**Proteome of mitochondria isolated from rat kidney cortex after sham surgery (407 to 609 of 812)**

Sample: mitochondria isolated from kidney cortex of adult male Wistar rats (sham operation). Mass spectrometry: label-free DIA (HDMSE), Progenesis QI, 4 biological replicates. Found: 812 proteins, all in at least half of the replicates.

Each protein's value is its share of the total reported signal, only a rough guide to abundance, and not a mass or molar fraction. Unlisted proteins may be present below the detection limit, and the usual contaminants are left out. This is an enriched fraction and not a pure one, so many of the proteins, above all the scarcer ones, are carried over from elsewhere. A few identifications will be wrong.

| Gene | Description | Share (ppm) | Annotated in |
| --- | --- | --- | --- |
| Ahnak | AHNAK nucleoprotein | 170 |  |
| Abca4 | ATP-binding cassette subfamily A member 4 | 170 |  |
| Mep1a | Meprin A subunit alpha | 160 | membrane |
| Scpep1 | Retinoid-inducible serine carboxypeptidase | 160 | secreted |
| LOC103694855 | Globin a1 | 160 |  |
| Acss3 | Acyl-CoA synthetase short-chain family member 3, mitochondrial | 160 | mitochondrion |
| Specc1l | Cytospin-A | 160 | cytoplasm and cytoskeleton |
| Anxa6 | Annexin A6 | 160 | cytoplasm and melanosome |
| Hexb | Beta-hexosaminidase subunit beta | 160 | lysosome and cytoplasmic vesicle |
| Gnai2/Gnal | Guanine nucleotide-binding protein G(i) subunit alpha-2 | 160 | cytoplasm and cell membrane |
| Lonp1 | Lon protease homolog, mitochondrial | 160 | mitochondrion |
| Zfp111 | Zinc finger protein 111 | 150 |  |
| Dync1h1 | Cytoplasmic dynein 1 heavy chain 1 | 150 | cytoplasm and cytoskeleton |
| Amacr | Alpha-methylacyl-CoA racemase | 150 | peroxisome and mitochondrion |
| Atp6v0d1 | V-type proton ATPase subunit | 150 |  |
| Ctnna1 | Catenin (Cadherin associated protein)_ alpha 1 | 150 |  |
| Tf | Serotransferrin | 150 | secreted |
| Osbpl3 | Oxysterol-binding protein | 150 |  |
| Glb1 | Beta-galactosidase | 150 |  |
| Prodh2 | Hydroxyproline dehydrogenase | 140 |  |
| Abcg4 | ATP-binding cassette subfamily G member 4 | 140 | cell membrane and cytoplasmic vesicle membrane |
| Pex1 | Peroxin-1 | 140 |  |
| Mtus1 | Microtubule-associated tumor suppressor 1 homolog | 140 | mitochondrion and Golgi |
| Acot2/Acot1 | Acyl-coenzyme A thioesterase 2, mitochondrial | 140 | mitochondrion |
| Gcsh | Glycine cleavage system H protein, mitochondrial | 140 | mitochondrion |
| Ranbp2 | RAN-binding protein 2 | 140 |  |
| Rnmt | mRNA cap guanine-N(7) methyltransferase | 140 | nucleus |
| Sec61a1 | Protein transport protein Sec61 subunit alpha isoform 1 | 140 | endoplasmic reticulum |
| Ywhaz | 14-3-3 protein zeta/delta | 140 | cytoplasm and melanosome |
| Nsf | Vesicle-fusing ATPase | 130 | cytoplasm |
| Slc25a45 | RCG47981_ isoform CRA_a | 130 |  |
| Myh14 | Myosin heavy chain 14 | 130 |  |
| Cs | Citrate synthase, mitochondrial | 130 | mitochondrion |
| Echdc2 | Enoyl CoA hydratase domain-containing 2 | 130 |  |
| Acox3 | Peroxisomal acyl-coenzyme A oxidase 3 | 130 | peroxisome |
| Tmed2 | Transmembrane emp24 domain-containing protein 2 | 130 | cytoplasmic vesicle membrane and cytoplasmic vesicle |
| Ctsa | Carboxypeptidase | 120 |  |
| Ca5b | Carbonic anhydrase 5B, mitochondrial | 120 | mitochondrion |
| Vav2 | Vav guanine nucleotide exchange factor 2 | 120 |  |
| Mrps18b | 28S ribosomal protein S18-2_ mitochondrial | 120 |  |
| Ubp1 | Upstream-binding protein 1 | 120 |  |
| Nln | Neurolysin, mitochondrial | 120 | mitochondrion and cytoplasm |
| Apool | MICOS complex subunit | 120 |  |
| Prdx1/Prdx4 | Peroxiredoxin-1 | 120 | cytoplasm |
| F1M4X5 | AXH domain-containing protein | 120 |  |
| Slc12a1 | Solute carrier family 12 member 1 | 110 | apical cell membrane |
| Rpn1 | Dolichyl-diphosphooligosaccharide--protein glycosyltransferase subunit 1 | 110 | endoplasmic reticulum |
| Actn4 | Alpha-actinin-4 | 110 | nucleus and cytoplasm |
| Rplp0 | Large ribosomal subunit protein uL10 | 110 | nucleus and cytoplasm |
| Kalrn | Kalirin | 110 | cytoplasm and cytoskeleton |
| Apoh | Beta-2-glycoprotein 1 | 110 | secreted |
| Fat1 | FAT atypical cadherin 1 | 110 |  |
| Rlc-a/Myl12b/Myl9 | Myosin regulatory light chain RLC-A | 110 |  |
| Dsp | Desmoplakin | 110 | cell junction and desmosome |
| Slc25a15 | Mitochondrial ornithine transporter 1 | 110 | mitochondrion |
| Gclc | Glutamate--cysteine ligase catalytic subunit | 110 |  |
| Ssr4 | Translocon-associated protein subunit delta | 110 | endoplasmic reticulum |
| Sptb | Spectrin beta chain | 110 |  |
| Rida | 2-iminobutanoate/2-iminopropanoate deaminase | 100 | cytoplasm and nucleus |
| Stx5 | Syntaxin-5 | 100 | endoplasmic reticulum and Golgi |
| Prdm11 | PR/SET domain 11 | 100 |  |
| Fbp1 | Fructose-1,6-bisphosphatase 1 | 100 |  |
| Ckmt1 | Creatine kinase U-type, mitochondrial | 100 | mitochondrion |
| Rab6a | Ras-related protein Rab-6A | 100 | Golgi and cytoplasmic vesicle |
| Agk | Acylglycerol kinase | 100 |  |
| Gls | Glutaminase kidney isoform, mitochondrial | 100 | mitochondrion and cytoplasm |
| Lig3 | DNA ligase | 100 |  |
| Ndrg1 | Protein NDRG1 | 100 | cytoplasm and cytosol |
| Sod1 | Superoxide dismutase [Cu-Zn] | 99 | cytoplasm and nucleus |
| Man2b1 | Alpha-mannosidase | 97 |  |
| Kif15 | Kinesin-like protein KIF15 | 94 | cytoplasm and cytoskeleton |
| Pck2 | Phosphoenolpyruvate carboxykinase (GTP) | 94 |  |
| Cpq | Carboxypeptidase Q | 93 | endoplasmic reticulum and Golgi |
| Pdia6 | Protein disulfide-isomerase A6 | 92 | endoplasmic reticulum and cell membrane |
| B5DEL8 | Complex I-15 kDa | 91 |  |
| Picalm/Snap91 | Phosphatidylinositol-binding clathrin assembly protein | 89 | cell membrane and membrane |
| Pald1 | Phosphatase domain-containing_ paladin 1 | 88 |  |
| Atp6v1h | V-type proton ATPase subunit H | 87 |  |
| Gnas | Guanine nucleotide-binding protein G(s) subunit alpha isoforms XLas | 86 | cell membrane and apical cell membrane |
| Serpinh1 | Serpin H1 | 86 | endoplasmic reticulum |
| Manba | Beta-mannosidase | 86 | lysosome |
| Dao | D-amino-acid oxidase | 85 | peroxisome and cytoplasm |
| Ak2 | Adenylate kinase 2, mitochondrial | 83 | mitochondrion |
| Kdm3a | Lysine-specific demethylase 3A | 83 | cytoplasm and nucleus |
| Vps13d | Vacuolar protein sorting 13 homolog D | 82 |  |
| Tesk2 | Dual specificity testis-specific protein kinase 2 | 82 | nucleus |
| Evpl | Envoplakin | 80 |  |
| A0A096MIX6 | Lipocln_cytosolic_FA-bd_dom domain-containing protein | 80 |  |
| Myl3 | Myosin light chain 3 | 79 |  |
| Mrps9 | Mitochondrial ribosomal protein S9 | 79 |  |
| Ak3 | GTP:AMP phosphotransferase AK3, mitochondrial | 78 | mitochondrion |
| A0A0G2K6J8 | Uncharacterized protein | 77 |  |
| Ubxn8 | UBX domain containing 6 (Predicted)_ isoform CRA_a | 77 |  |
| Mdh1b | Malate dehydrogenase 1B | 77 |  |
| Mep1b | Meprin A subunit beta | 77 | cell membrane and secreted |
| Mknk1 | MAP kinase-interacting serine/threonine-protein kinase 1 | 75 |  |
| Atp6v0a4 | V-type proton ATPase subunit a | 75 |  |
| Stk10 | Serine/threonine-protein kinase 10 | 74 | cell membrane |
| Abcd3 | ATP-binding cassette sub-family D member 3 | 73 | peroxisome |
| Fech | Ferrochelatase | 72 |  |
| Sfxn5 | Sideroflexin-5 | 70 | mitochondrion |
| Llgl1 | Lethal(2) giant larvae protein homolog 1 | 70 | early endosome membrane and Golgi |
| Ca12 | Carbonic anhydrase | 70 |  |
| Flot1 | Flotillin-1 | 69 | cell membrane and endosome |
| Col22a1 | Collagen type XXII alpha 1 chain | 68 |  |
| Acot9 | Acyl-CoA thioesterase 9 | 68 |  |
| Naxe | NAD(P)H-hydrate epimerase | 67 | mitochondrion and secreted |
| LOC100910577 | Zinc finger protein 709-like | 64 |  |
| Col1a1 | Collagen alpha-1(I) chain | 62 | secreted and extracellular space |
| Sptbn4 | Spectrin beta chain | 62 |  |
| Fmo3 | Flavin-containing monooxygenase 3 | 61 | microsome membrane and endoplasmic reticulum |
| Pdzk1 | Na(+)/H(+) exchange regulatory cofactor NHE-RF3 | 61 | membrane and cell membrane |
| Eef1a1/Eef1a2 | Elongation factor 1-alpha 1 | 61 | cytoplasm and nucleus |
| Fasn | Fatty acid synthase | 61 | cytoplasm and melanosome |
| Atp2a2 | Sarcoplasmic/endoplasmic reticulum calcium ATPase 2 | 60 | endoplasmic reticulum and sarcoplasmic reticulum membrane |
| Myo18b | Myosin XVIIIb | 60 |  |
| Tmf1 | RCG56136_ isoform CRA_a | 59 |  |
| Nipsnap2 | Glioblastoma amplified sequence | 58 |  |
| Tmed10 | Transmembrane emp24 domain-containing protein 10 | 57 | endoplasmic reticulum and Golgi |
| Ttk | Ttk protein kinase | 57 |  |
| L2hgdh | L-2-hydroxyglutarate dehydrogenase | 57 |  |
| Timm13 | Mitochondrial import inner membrane translocase subunit Tim13 | 55 | mitochondrion |
| Pdhx | Dihydrolipoamide acetyltransferase component of pyruvate dehydrogenase complex | 55 |  |
| Gtpbp3 | 5-taurinomethyluridine-[tRNA] synthase subunit GTPB3, mitochondrial | 55 | mitochondrion |
| Lrrc9 | Leucine-rich repeat-containing 9 | 55 |  |
| Nrap | Nebulin-related-anchoring protein | 55 |  |
| Trio | Triple functional domain protein | 54 | cytoplasm and cell projection |
| Lamp2 | Lysosome-associated membrane glycoprotein 2 | 52 | lysosome and endosome membrane |
| Cltrn | Collectrin | 51 | cell membrane |
| Trpc2/Ska2 | Short transient receptor potential channel 2 | 51 | membrane |
| G2e3 | G2/M-phase-specific E3 ubiquitin protein ligase | 49 |  |
| Ikbip | Inhibitor of nuclear factor kappa-B kinase-interacting protein | 48 | endoplasmic reticulum |
| Afg3l2 | AFG3-like matrix AAA peptidase subunit 2 | 47 |  |
| Ghitm | Growth hormone-inducible transmembrane protein | 47 | mitochondrion |
| Rab35 | Ras-related protein Rab-35 | 46 | cell membrane and membrane |
| Nomo1 | Nodal modulator 1 | 46 |  |
| Actn1 | Alpha-actinin-1 | 45 | cytoplasm and cytoskeleton |
| Rab18 | Ras-related protein Rab-18 | 43 | endoplasmic reticulum and Golgi |
| Smchd1 | Structural maintenance of chromosomes flexible hinge domain-containing 1 | 42 |  |
| Golga4 | Golgin subfamily A member 4 | 41 | cytoplasm and Golgi |
| Cyp4a12 | Cytochrome P450 4A12 | 41 | endoplasmic reticulum and microsome membrane |
| Necab3 | Amyloid beta (A4) protein-binding_ family A_ member 1 binding protein (Predicted)_ isoform CRA_b | 40 |  |
| Eps15 | Epidermal growth factor receptor pathway substrate 15 | 40 |  |
| Ankrd42 | Ankyrin repeat domain 42 | 39 |  |
| Tagln2 | Transgelin-2 | 39 |  |
| Mast2 | Non-specific serine/threonine protein kinase | 39 |  |
| Pdp2 | [Pyruvate dehydrogenase [acetyl-transferring]]-phosphatase 2, mitochondrial | 39 | mitochondrion |
| Abcb8 | Mitochondrial potassium channel ATP-binding subunit | 39 | mitochondrion |
| Gldc | Glycine decarboxylase | 39 |  |
| Acap1 | ArfGAP with coiled-coil_ ankyrin repeat and PH domains 1 | 39 |  |
| Ctsd | Cathepsin D | 38 | lysosome and melanosome |
| Fkbp10 | Peptidylprolyl isomerase | 37 |  |
| Vil1 | Villin-1 | 36 |  |
| Ctnnd1 | Catenin (Cadherin associated protein)_ delta 1 (Predicted)_ isoform CRA_a | 36 |  |
| Nphs2 | Podocin | 36 | membrane |
| B2m | Beta-2-microglobulin | 36 | secreted |
| Bcap31 | B-cell receptor-associated protein | 35 |  |
| Ecpas | Ecm29 proteasome adaptor and scaffold | 35 |  |
| Prep | Prolyl endopeptidase | 35 | cytoplasm |
| Lgals3bp | Galectin-3-binding protein | 34 | secreted and extracellular space |
| Sardh | Sarcosine dehydrogenase, mitochondrial | 34 | mitochondrion |
| Ndufa11 | NADH dehydrogenase [ubiquinone] 1 alpha subcomplex subunit 11 | 34 | mitochondrion |
| Plec | Plectin | 34 | cytoplasm and cytoskeleton |
| Bckdhb | 2-oxoisovalerate dehydrogenase subunit beta, mitochondrial | 34 | mitochondrion |
| Suox | Sulfite oxidase, mitochondrial | 34 | mitochondrion |
| Rab1b | Ras-related protein Rab-1B | 33 | cytoplasm and membrane |
| Katnal1 | Katanin p60 ATPase-containing subunit A-like 1 | 33 | cytoplasm and cytoskeleton |
| Fn1 | Fibronectin | 32 | secreted and extracellular space |
| Atp8b1 | Phospholipid-transporting ATPase IC | 32 | cell membrane and apical cell membrane |
| Pdia4 | Protein disulfide-isomerase A4 | 31 | endoplasmic reticulum and melanosome |
| Zranb3 | Zinc finger RANBP2-type-containing 3 | 31 |  |
| Sytl4 | Synaptotagmin-like protein 4 | 31 | membrane and cytoplasmic vesicle |
| Erc1 | ELKS/Rab6-interacting/CAST family member 1 | 31 | cytoplasm and cytoskeleton |
| Ppfia3 | Liprin-alpha-3 | 30 | cytoplasm and cytoplasmic vesicle |
| Gnb1/Gnb2/Gnb4 | Guanine nucleotide-binding protein G(I)/G(S)/G(T) subunit beta-1 | 29 |  |
| LOC100361934 | Complex I-B15 | 29 |  |
| Tomm40 | Mitochondrial import receptor subunit TOM40 homolog | 28 | mitochondrion |
| Gsn | Gelsolin | 28 | secreted and cytoplasm |
| Atp6ap2 | Renin receptor | 28 | endoplasmic reticulum and lysosome |
| Dcakd | Dephospho-CoA kinase domain-containing protein | 28 |  |
| Klhl42 | Kelch-like family_ member 42 | 27 |  |
| Ect2l | Epithelial cell-transforming 2-like | 27 |  |
| Itsn1 | Intersectin-1 | 27 | endomembrane system and synapse |
| Rad50 | DNA repair protein RAD50 | 27 | nucleus and chromosome |
| Idh3g | Isocitrate dehydrogenase [NAD] subunit gamma 1, mitochondrial | 26 | mitochondrion |
| Fbxl2 | F-box and leucine-rich repeat protein 2 | 26 |  |
| Fxyd2 | Sodium/potassium-transporting ATPase subunit gamma | 25 | membrane |
| Fahd2a | Oxaloacetate tautomerase Fahd2a, mitochondrial | 25 | mitochondrion |
| Ccdc141 | Coiled-coil domain-containing protein 141 | 25 | cytoplasm and cytoskeleton |
| Cyb5b | Cytochrome b5 type B | 25 | mitochondrion |
| LOC100366231 | Synaptonemal complex protein 3-like | 24 |  |
| Exph5 | Exophilin 5 | 24 |  |
| Nucb1 | Nucleobindin-1 | 24 | Golgi and cytoplasm |
| Naga/Prkca | Alpha-N-acetylgalactosaminidase | 23 | lysosome |
| RGD1304728 | Similar to 4933427D14Rik protein | 23 |  |
| Folh1 | Glutamate carboxypeptidase 2 | 23 | cell membrane |
| Stx7 | Syntaxin-7 | 23 | early endosome membrane |
| Hexa | Beta-hexosaminidase subunit alpha | 23 | lysosome |
| Vnn1 | Vanin 1 | 23 |  |
| C9 | Complement component C9 | 23 | secreted and target cell membrane |
| Itga6 | Integrin subunit alpha 6 | 23 |  |
| Slc25a31 | ADP/ATP translocase | 22 |  |
| Serpinf2 | Serpin family F member 2 | 22 |  |